Chlamydomonas reinhardtii Subtilase-like serine protease (VLE)

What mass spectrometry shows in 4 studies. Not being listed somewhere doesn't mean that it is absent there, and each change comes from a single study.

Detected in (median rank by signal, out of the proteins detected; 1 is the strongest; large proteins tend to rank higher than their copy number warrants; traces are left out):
cultured cells  #2100 of 7100 (1 study)

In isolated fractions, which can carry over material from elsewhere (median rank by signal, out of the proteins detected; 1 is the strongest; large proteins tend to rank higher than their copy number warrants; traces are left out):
cultured cells, culture medium  #51 of 690 (1 study)
cultured cells, extracellular vesicles  #87 of 1400 (1 study)
flagella, membrane and matrix  #74 of 560 (1 study)